**Proteome of human infant skeletal muscle (quadriceps biopsies) (1 to 452 of 1810)**

Quadriceps femoris biopsies were taken for diagnostic reasons from infants aged 4 to 28 months who proved to have no neuromuscular disorder. Whole-tissue protein extracts were digested and analysed by label-free mass spectrometry. The abundance measure is spectral counts, which favour very large proteins because they yield many peptides.

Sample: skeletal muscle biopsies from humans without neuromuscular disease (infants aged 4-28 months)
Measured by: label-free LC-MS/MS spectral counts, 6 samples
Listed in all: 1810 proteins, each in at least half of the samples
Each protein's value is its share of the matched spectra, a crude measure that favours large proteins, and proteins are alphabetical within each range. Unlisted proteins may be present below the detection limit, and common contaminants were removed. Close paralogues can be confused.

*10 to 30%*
TTN, Titin

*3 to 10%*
MYH2, Myosin-2
MYH7, Myosin-7

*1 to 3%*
ACTA1, Actin, alpha skeletal muscle
ACTN2, Alpha-actinin-2
FLNC, Filamin-C
MB, Myoglobin
NEB, Nebulin

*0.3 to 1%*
AGL, Glycogen debranching enzyme
AHNAK, Neuroblast differentiation-associated protein AHNAK
ALB, Albumin
ALDOA, Fructose-bisphosphate aldolase A
ATP2A1, Sarcoplasmic/endoplasmic reticulum calcium ATPase 1
ATP5F1A, ATP synthase F(1) complex subunit alpha, mitochondrial
ATP5F1B, ATP synthase F(1) complex subunit beta, mitochondrial
CA3, Carbonic anhydrase 3
CKM, Creatine kinase M-type
COL6A3, Collagen alpha-3(VI) chain
DES, Desmin
DMD, Dystrophin
ENO3, Beta-enolase
GAPDH, Glyceraldehyde-3-phosphate dehydrogenase
HADHA, Trifunctional enzyme subunit alpha, mitochondrial
HBA1, Hemoglobin subunit alpha
HBB, Hemoglobin subunit beta
HSPG2, Basement membrane-specific heparan sulfate proteoglycan core protein
MYBPC1, Myosin-binding protein C, slow-type
MYH1, Myosin-1
MYL1, Myosin light chain 1/3, skeletal muscle isoform
MYL11, Myosin regulatory light chain 11
MYL2, Myosin regulatory light chain 2, ventricular/cardiac muscle isoform
MYL3, Myosin light chain 3
MYOM1, Myomesin-1
MYOM2, Myomesin-2
OBSCN, Obscurin
PFKM, ATP-dependent 6-phosphofructokinase, muscle type
PKM, Pyruvate kinase PKM
PLEC, Plectin
PYGM, Glycogen phosphorylase, muscle form
RYR1, Ryanodine receptor 1
TNNT3, Troponin T, fast skeletal muscle
TPM2, Tropomyosin beta chain
TPM3, Tropomyosin alpha-3 chain

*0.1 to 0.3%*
A2M, Alpha-2-macroglobulin
ACADVL, Very long-chain specific acyl-CoA dehydrogenase, mitochondrial
ACAT1, Acetyl-CoA acetyltransferase, mitochondrial
ACO2, Aconitate hydratase, mitochondrial
ACSL1, Long-chain-fatty-acid--CoA ligase 1
ACTN3, Alpha-actinin-3
ADSS1, Adenylosuccinate synthetase isozyme 1
AK1, Adenylate kinase isoenzyme 1
AKR1B1, Aldo-keto reductase family 1 member B1
ANXA2, Annexin A2
ANXA5, Annexin A5
ANXA6, Annexin A6
APOA1, Apolipoprotein A-I
APOBEC2, C->U-editing enzyme APOBEC-2
ATP1A2, Sodium/potassium-transporting ATPase subunit alpha-2
ATP2A2, Sarcoplasmic/endoplasmic reticulum calcium ATPase 2
BIN1, Myc box-dependent-interacting protein 1
C3, Complement C3
CASQ1, Calsequestrin-1
CASQ2, Calsequestrin-2
CKMT2, Creatine kinase S-type, mitochondrial
CLTC, Clathrin heavy chain 1
COL6A1, Collagen alpha-1(VI) chain
COL6A2, Collagen alpha-2(VI) chain
CRYAB, Alpha-crystallin B chain
CS, Citrate synthase, mitochondrial
DCN, Decorin
DYNC1H1, Cytoplasmic dynein 1 heavy chain 1
DYSF, Dysferlin
EEF1A2, Elongation factor 1-alpha 2
EEF2, Elongation factor 2
EHD2, EH domain-containing protein 2
ENO1, Alpha-enolase
FABP3, Fatty acid-binding protein, heart
FBN1, Fibrillin-1
FH, Fumarate hydratase, mitochondrial
FHL1, Four and a half LIM domains protein 1
FLNA, Filamin-A
GOT1, Aspartate aminotransferase, cytoplasmic
GOT2, Aspartate aminotransferase, mitochondrial
GPD1, Glycerol-3-phosphate dehydrogenase [NAD(+)], cytoplasmic
GPI, Glucose-6-phosphate isomerase
GSN, Gelsolin
GYS1, Glycogen [starch] synthase, muscle
H4C1, Histone H4
HADH, Hydroxyacyl-coenzyme A dehydrogenase, mitochondrial
HADHB, Trifunctional enzyme subunit beta, mitochondrial
HSP90AA1, Heat shock protein HSP 90-alpha
HSP90AB1, Heat shock protein HSP 90-beta
HSPA1A, Heat shock 70 kDa protein 1A
HSPA8, Heat shock cognate 71 kDa protein
HSPA9, Stress-70 protein, mitochondrial
HSPB1, Heat shock protein beta-1
HSPD1, 60 kDa heat shock protein, mitochondrial
IDH2, Isocitrate dehydrogenase [NADP], mitochondrial
IMMT, MICOS complex subunit MIC60
KLHL41, Kelch-like protein 41
LAMA2, Laminin subunit alpha-2
LAMB2, Laminin subunit beta-2
LAMC1, Laminin subunit gamma-1
LDB3, LIM domain-binding protein 3
LDHA, L-lactate dehydrogenase A chain
LMNA, Prelamin-A/C
MDH1, Malate dehydrogenase, cytoplasmic
MDH2, Malate dehydrogenase, mitochondrial
MYBPC2, Myosin-binding protein C, fast-type
MYH9, Myosin-9
MYOM3, Myomesin-3
MYOT, Myotilin
MYOZ1, Myozenin-1
NACA, Nascent polypeptide-associated complex subunit alpha, muscle-specific form
NDUFS1, NADH-ubiquinone oxidoreductase 75 kDa subunit, mitochondrial
NDUFS2, NADH dehydrogenase [ubiquinone] iron-sulfur protein 2, mitochondrial
NNT, NAD(P) transhydrogenase, mitochondrial
NPEPPS, Puromycin-sensitive aminopeptidase
OGDH, 2-oxoglutarate dehydrogenase complex component E1
P0DOX5, Immunoglobulin gamma-1 heavy chain
PADI2, Protein-arginine deiminase type-2
PARK7, Parkinson disease protein 7
PDLIM5, PDZ and LIM domain protein 5
PEBP1, Phosphatidylethanolamine-binding protein 1
PGAM2, Phosphoglycerate mutase 2
PGK1, Phosphoglycerate kinase 1
PGM1, Phosphoglucomutase-1
PLIN4, Perilipin-4
PRDX1, Peroxiredoxin-1
PRDX6, Peroxiredoxin-6
SERPINA1, Alpha-1-antitrypsin
SLC25A11, Mitochondrial 2-oxoglutarate/malate carrier protein
SLC25A12, Electrogenic aspartate/glutamate antiporter SLC25A12, mitochondrial
SLC25A3, Solute carrier family 25 member 3
SLC25A4, ADP/ATP translocase 1
SPTAN1, Spectrin alpha chain, non-erythrocytic 1
SPTB, Spectrin beta chain, erythrocytic
SRL, Sarcalumenin
SYNM, Synemin
SYNPO2, Synaptopodin-2
TF, Serotransferrin
TLN1, Talin-1
TNNI1, Troponin I, slow skeletal muscle
TNNI2, Troponin I, fast skeletal muscle
TNNT1, Troponin T, slow skeletal muscle
TPI1, Triosephosphate isomerase
TPM1, Tropomyosin alpha-1 chain
TRIM72, Tripartite motif-containing protein 72
TUBA1B, Tubulin alpha-1B chain
TUBB, Tubulin beta chain
UBA1, Ubiquitin-like modifier-activating enzyme 1
UGP2, UTP--glucose-1-phosphate uridylyltransferase
UQCRC1, Cytochrome b-c1 complex subunit 1, mitochondrial
UQCRC2, Cytochrome b-c1 complex subunit 2, mitochondrial
VCL, Vinculin
VCP, Transitional endoplasmic reticulum ATPase
VDAC1, Non-selective voltage-gated ion channel VDAC1
VIM, Vimentin

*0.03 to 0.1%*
ACAA2, 3-ketoacyl-CoA thiolase, mitochondrial
ACADM, Medium-chain specific acyl-CoA dehydrogenase, mitochondrial
ACADS, Short-chain specific acyl-CoA dehydrogenase, mitochondrial
ACO1, Cytoplasmic aconitate hydratase
ACOT2, Acyl-coenzyme A thioesterase 2, mitochondrial
ACTA2, Actin, aortic smooth muscle
ACTB, Actin, cytoplasmic 1
ACTN1, Alpha-actinin-1
ACTN4, Alpha-actinin-4
ACTR1A, Alpha-centractin
ADH1B, All-trans-retinol dehydrogenase [NAD(+)] ADH1B
ADSL, Adenylosuccinate lyase
AIFM1, Apoptosis-inducing factor 1, mitochondrial
AK2, Adenylate kinase 2, mitochondrial
AK3, GTP:AMP phosphotransferase AK3, mitochondrial
AKR1C2, Aldo-keto reductase family 1 member C2
ALDH1A1, Aldehyde dehydrogenase 1A1
ALDH1B1, Aldehyde dehydrogenase X, mitochondrial
ALDH2, Aldehyde dehydrogenase, mitochondrial
ALDH4A1, Delta-1-pyrroline-5-carboxylate dehydrogenase, mitochondrial
ALDH9A1, 4-trimethylaminobutyraldehyde dehydrogenase
ALDOC, Fructose-bisphosphate aldolase C
AMPD1, AMP deaminase 1
ANKRD2, Ankyrin repeat domain-containing protein 2
ANXA1, Annexin A1
ANXA11, Annexin A11
APEH, Acylamino-acid-releasing enzyme
APOB, Apolipoprotein B-100
ARL6IP5, PRA1 family protein 3
ASPN, Asporin
ATIC, Bifunctional purine biosynthesis protein ATIC
ATP5F1C, ATP synthase F(1) complex subunit gamma, mitochondrial
ATP5MF, ATP synthase F(0) complex subunit f, mitochondrial
ATP5PB, ATP synthase peripheral stalk subunit b, mitochondrial
ATP5PD, ATP synthase peripheral stalk subunit d, mitochondrial
ATP5PO, ATP synthase peripheral stalk subunit OSCP, mitochondrial
BAG3, BAG family molecular chaperone regulator 3
BGN, Biglycan
BLVRB, Flavin reductase (NADPH)
C4A, Complement C4-A
CA1, Carbonic anhydrase 1
CA2, Carbonic anhydrase 2
CACNA2D1, Voltage-dependent calcium channel subunit alpha-2/delta-1
CALR, Calreticulin
CAMK2B, Calcium/calmodulin-dependent protein kinase type II subunit beta
CAND2, Cullin-associated NEDD8-dissociated protein 2
CANX, Calnexin
CAP2, Adenylyl cyclase-associated protein 2
CAPN1, Calpain-1 catalytic subunit
CAPN2, Calpain-2 catalytic subunit
CAPN3, Calpain-3
CAPNS1, Calpain small subunit 1
CAPZA2, F-actin-capping protein subunit alpha-2
CAT, Catalase
CAVIN1, Caveolae-associated protein 1
CBR1, Carbonyl reductase [NADPH] 1
CCT2, T-complex protein 1 subunit beta
CCT4, T-complex protein 1 subunit delta
CCT5, T-complex protein 1 subunit epsilon
CCT6A, T-complex protein 1 subunit zeta
CDH13, Cadherin-13
CFL2, Cofilin-2
CKB, Creatine kinase B-type
CMBL, Carboxymethylenebutenolidase homolog
COL15A1, Collagen alpha-1(XV) chain
COL1A1, Collagen alpha-1(I) chain
COL1A2, Collagen alpha-2(I) chain
COL4A2, Collagen alpha-2(IV) chain
COQ8A, Atypical kinase COQ8A, mitochondrial
COQ9, Ubiquinone biosynthesis protein COQ9, mitochondrial
COX4I1, Cytochrome c oxidase subunit 4 isoform 1, mitochondrial
COX5A, Cytochrome c oxidase subunit 5A, mitochondrial
COX6C, Cytochrome c oxidase subunit 6C
CP, Ceruloplasmin
CPT1B, Carnitine O-palmitoyltransferase 1, muscle isoform
CRAT, Carnitine O-acetyltransferase
CSE1L, Exportin-2
CSRP3, Cysteine and glycine-rich protein 3
CTSD, Cathepsin D
CYB5R1, NADH-cytochrome b5 reductase 1
CYB5R3, NADH-cytochrome b5 reductase 3
CYC1, Cytochrome c1, heme protein, mitochondrial
CYCS, Cytochrome c
DDB1, DNA damage-binding protein 1
DECR1, 2,4-dienoyl-CoA reductase [(3E)-enoyl-CoA-producing], mitochondrial
DHX9, ATP-dependent RNA helicase A
DLAT, Dihydrolipoyllysine-residue acetyltransferase component of pyruvate dehydrogenase complex, mitochondrial
DLD, Dihydrolipoyl dehydrogenase, mitochondrial
DLST, Dihydrolipoyllysine-residue succinyltransferase component of 2-oxoglutarate dehydrogenase complex, mitochondrial
DNM1L, Dynamin-1-like protein
DPYSL2, Dihydropyrimidinase-related protein 2
DPYSL3, Dihydropyrimidinase-related protein 3
ECH1, Delta(3,5)-Delta(2,4)-dienoyl-CoA isomerase, mitochondrial
ECHS1, Enoyl-CoA hydratase, mitochondrial
ECPAS, Proteasome adapter and scaffold protein ECM29
EEF1G, Elongation factor 1-gamma
EIF4A2, Eukaryotic initiation factor 4A-II
EIF5A, Eukaryotic translation initiation factor 5A-1
ESD, S-formylglutathione hydrolase
ESYT1, Extended synaptotagmin-1
ETFA, Electron transfer flavoprotein subunit alpha, mitochondrial
ETFB, Electron transfer flavoprotein subunit beta
FBP2, Fructose-1,6-bisphosphatase isozyme 2
FERMT2, Fermitin family homolog 2
FGA, Fibrinogen alpha chain
FGB, Fibrinogen beta chain
FGG, Fibrinogen gamma chain
FHOD1, FH1/FH2 domain-containing protein 1
FKBP3, Peptidyl-prolyl cis-trans isomerase FKBP3
FN1, Fibronectin
GAMT, Guanidinoacetate N-methyltransferase
GATD3, Glutamine amidotransferase-like class 1 domain-containing protein 3, mitochondrial
GBE1, 1,4-alpha-glucan-branching enzyme
GDI2, Rab GDP dissociation inhibitor beta
GLO1, Lactoylglutathione lyase
GLUD1, Glutamate dehydrogenase 1, mitochondrial
GPD1L, Glycerol-3-phosphate dehydrogenase 1-like protein
GRHPR, Glyoxylate reductase/hydroxypyruvate reductase
GSTM2, Glutathione S-transferase Mu 2
GSTM3, Glutathione S-transferase Mu 3
GSTO1, Glutathione S-transferase omega-1
GSTP1, Glutathione S-transferase P
GYG1, Glycogenin-1
H1-4, Histone H1.4
H2AC4, Histone H2A type 1-B/E
H2BC5, Histone H2B type 1-D
HAGH, Hydroxyacylglutathione hydrolase, mitochondrial
HBD, Hemoglobin subunit delta
HHATL, Protein-cysteine N-palmitoyltransferase HHAT-like protein
HIBADH, 3-hydroxyisobutyrate dehydrogenase, mitochondrial
HK1, Hexokinase-1
HNRNPA2B1, Heterogeneous nuclear ribonucleoproteins A2/B1
HNRNPK, Heterogeneous nuclear ribonucleoprotein K
HP, Haptoglobin
HPX, Hemopexin
HSD17B10, 3-hydroxyacyl-CoA dehydrogenase type-2
HSDL2, Hydroxysteroid dehydrogenase-like protein 2
HSP90B1, Endoplasmin
HSPA2, Heat shock-related 70 kDa protein 2
HSPA4, Heat shock 70 kDa protein 4
HSPA5, Endoplasmic reticulum chaperone BiP
HSPB2, Heat shock protein beta-2
HSPB6, Heat shock protein beta-6
HSPB7, Heat shock protein beta-7
IDH3A, Isocitrate dehydrogenase [NAD] subunit alpha, mitochondrial
IGHA1, Immunoglobulin heavy constant alpha 1
IPO5, Importin-5
KLHL40, Kelch-like protein 40
KPNB1, Importin subunit beta-1
LAMB1, Laminin subunit beta-1
LDHB, L-lactate dehydrogenase B chain
LGALS1, Galectin-1
LMCD1, LIM and cysteine-rich domains protein 1
LMOD3, Leiomodin-3
LONP1, Lon protease homolog, mitochondrial
LRPPRC, Leucine-rich PPR motif-containing protein, mitochondrial
LTA4H, Leukotriene A-4 hydrolase
LUM, Lumican
MACROH2A1, Core histone macro-H2A.1
MAOB, Amine oxidase [flavin-containing] B
MAP4, Microtubule-associated protein 4
MCU, Calcium uniporter protein, mitochondrial
MPI, Mannose-6-phosphate isomerase
MSN, Moesin
MT-CO2, Cytochrome c oxidase subunit 2
MT-ND4, NADH-ubiquinone oxidoreductase chain 4
MTHFD1, C-1-tetrahydrofolate synthase, cytoplasmic
MVP, Major vault protein
MYH11, Myosin-11
MYH13, Myosin-13
MYH14, Myosin-14
MYL6B, Myosin light chain 6B
MYLK2, Myosin light chain kinase 2, skeletal/cardiac muscle
MYO18A, Unconventional myosin-XVIIIa
MYO1C, Unconventional myosin-Ic
MYOZ2, Myozenin-2
MYOZ3, Myozenin-3
MYPN, Myopalladin
NAMPT, Nicotinamide phosphoribosyltransferase
NCL, Nucleolin
NDRG2, Protein NDRG2
NDUFA10, NADH dehydrogenase [ubiquinone] 1 alpha subcomplex subunit 10, mitochondrial
NDUFA12, NADH dehydrogenase [ubiquinone] 1 alpha subcomplex subunit 12
NDUFA13, NADH dehydrogenase [ubiquinone] 1 alpha subcomplex subunit 13
NDUFA5, NADH dehydrogenase [ubiquinone] 1 alpha subcomplex subunit 5
NDUFA9, NADH dehydrogenase [ubiquinone] 1 alpha subcomplex subunit 9, mitochondrial
NDUFB9, NADH dehydrogenase [ubiquinone] 1 beta subcomplex subunit 9
NDUFS3, NADH dehydrogenase [ubiquinone] iron-sulfur protein 3, mitochondrial
NDUFS8, NADH dehydrogenase [ubiquinone] iron-sulfur protein 8, mitochondrial
NDUFV1, NADH dehydrogenase [ubiquinone] flavoprotein 1, mitochondrial
NDUFV2, NADH dehydrogenase [ubiquinone] flavoprotein 2, mitochondrial
NES, Nestin
NID1, Nidogen-1
NID2, Nidogen-2
NIPSNAP2, Protein NipSnap homolog 2
NME2, Nucleoside diphosphate kinase B
NRAP, Nebulin-related-anchoring protein
NT5C3A, Cytosolic 5'-nucleotidase 3A
OGN, Mimecan
OXCT1, Succinyl-CoA:3-ketoacid coenzyme A transferase 1, mitochondrial
P0DOX7, Immunoglobulin kappa light chain
P4HB, Protein disulfide-isomerase
PACSIN3, Protein kinase C and casein kinase substrate in neurons protein 3
PBXIP1, Pre-B-cell leukemia transcription factor-interacting protein 1
PCBP1, Poly(rC)-binding protein 1
PCMT1, Protein-L-isoaspartate(D-aspartate) O-methyltransferase
PCYOX1, Prenylcysteine oxidase 1
PDHA1, Pyruvate dehydrogenase E1 component subunit alpha, somatic form, mitochondrial
PDHB, Pyruvate dehydrogenase E1 component subunit beta, mitochondrial
PDHX, Pyruvate dehydrogenase protein X component, mitochondrial
PDLIM3, PDZ and LIM domain protein 3
PFN1, Profilin-1
PGM5, Phosphoglucomutase-like protein 5
PHB1, Prohibitin 1
PHB2, Prohibitin-2
PHKA1, Phosphorylase b kinase regulatory subunit alpha, skeletal muscle isoform
PHKB, Phosphorylase b kinase regulatory subunit beta
PLIN3, Perilipin-3
PPIA, Peptidyl-prolyl cis-trans isomerase A
PPP1CB, Serine/threonine-protein phosphatase PP1-beta catalytic subunit
PPP2R1A, Serine/threonine-protein phosphatase 2A 65 kDa regulatory subunit A alpha isoform
PRDX2, Peroxiredoxin-2
PRDX3, Thioredoxin-dependent peroxide reductase, mitochondrial
PRDX5, Peroxiredoxin-5, mitochondrial
PRELP, Prolargin
PREP, Prolyl endopeptidase
PRKACA, cAMP-dependent protein kinase catalytic subunit alpha
PRKAR1A, cAMP-dependent protein kinase type I-alpha regulatory subunit
PRKAR2A, cAMP-dependent protein kinase type II-alpha regulatory subunit
PSMA2, Proteasome subunit alpha type-2
PSMC3, 26S proteasome regulatory subunit 6A
PSMC4, 26S proteasome regulatory subunit 6B
PSMD11, 26S proteasome non-ATPase regulatory subunit 11
PSMD2, 26S proteasome non-ATPase regulatory subunit 2
QDPR, Dihydropteridine reductase
RAB1A, Ras-related protein Rab-1A
RAB2A, Ras-related protein Rab-2A
RAB7A, Ras-related protein Rab-7a
RAN, GTP-binding nuclear protein Ran
RPLP0, Large ribosomal subunit protein uL10
RPN1, Dolichyl-diphosphooligosaccharide--protein glycosyltransferase subunit 1
RPS27A, Ubiquitin-ribosomal protein eS31 fusion protein
RPS3, Small ribosomal subunit protein uS3
RPS7, Small ribosomal subunit protein eS7
RTN2, Reticulon-2
RTN4, Reticulon-4
S100A1, Protein S100-A1
S100A13, Protein S100-A13
SAMM50, Sorting and assembly machinery component 50 homolog
SDHA, Succinate dehydrogenase [ubiquinone] flavoprotein subunit, mitochondrial
SDHB, Succinate dehydrogenase [ubiquinone] iron-sulfur subunit, mitochondrial
SELENBP1, Methanethiol oxidase
SERPINB6, Serpin B6
SERPINC1, Antithrombin-III
SLC4A1, Band 3 anion transport protein
SMYD1, Histone-lysine N-methyltransferase SMYD1
SNTA1, Alpha-1-syntrophin
SOD1, Superoxide dismutase [Cu-Zn]
SOD2, Superoxide dismutase [Mn], mitochondrial
SPTBN1, Spectrin beta chain, non-erythrocytic 1
STIP1, Stress-induced-phosphoprotein 1
SUCLA2, Succinate--CoA ligase [ADP-forming] subunit beta, mitochondrial
SYNPO2L, Synaptopodin 2-like protein
TAGLN, Transgelin
TAGLN2, Transgelin-2
TCP1, T-complex protein 1 subunit alpha
TGFBI, Transforming growth factor-beta-induced protein ig-h3
TLN2, Talin-2
TMEM38A, Trimeric intracellular cation channel type A
TMOD4, Tropomodulin-4
TNNC1, Troponin C, slow skeletal and cardiac muscles
TNNC2, Troponin C, skeletal muscle
TNXB, Tenascin-X
TOM1, Target of Myb1 membrane trafficking protein
TTR, Transthyretin
TUBB4B, Tubulin beta-4B chain
TUFM, Elongation factor Tu, mitochondrial
UNC45B, Protein unc-45 homolog B
UQCRB, Cytochrome b-c1 complex subunit 7
UQCRFS1, Cytochrome b-c1 complex subunit Rieske, mitochondrial
USP14, Ubiquitin carboxyl-terminal hydrolase 14
USP5, Ubiquitin carboxyl-terminal hydrolase 5
VDAC2, Non-selective voltage-gated ion channel VDAC2
VDAC3, Non-selective voltage-gated ion channel VDAC3
VPS35, Vacuolar protein sorting-associated protein 35
WARS1, Tryptophan--tRNA ligase, cytoplasmic
WDR1, WD repeat-containing protein 1
XIRP1, Xin actin-binding repeat-containing protein 1
XIRP2, Xin actin-binding repeat-containing protein 2
XRCC5, X-ray repair cross-complementing protein 5
XRCC6, X-ray repair cross-complementing protein 6
YWHAE, 14-3-3 protein epsilon
YWHAG, 14-3-3 protein gamma
YWHAZ, 14-3-3 protein zeta/delta

Sarcomeric proteins lead the list: titin, nebulin, skeletal actin, and both the fast (MYH2) and slow (MYH7) myosin heavy chains, together with energy-metabolism enzymes such as creatine kinase M, glycogen phosphorylase and GAPDH. Albumin and haemoglobin chains rank high because the biopsies contain blood. Titin and nebulin owe part of their lead to their size under spectral counting. Values are each protein's percentage share of all spectra, not absolute amounts.